**Plasmodium falciparum PF3D7_0310200 – Phd finger protein, putative**

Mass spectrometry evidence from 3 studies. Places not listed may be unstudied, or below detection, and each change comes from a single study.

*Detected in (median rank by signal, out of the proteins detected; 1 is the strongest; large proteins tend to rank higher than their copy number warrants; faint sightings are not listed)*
• gametocytes: rank 860 of 4700 (1 study)
• asexual blood stage (Plasmodium falciparum with Homo sapiens): rank 2600 of 5900 (1 study)
• cultured cells: rank 2300 of 3500 (1 study)

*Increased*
• Plasmodium falciparum gametocytes in cultured human red blood cells; GD1 knockout vs wild type, day 3: 1.6-fold (n=5)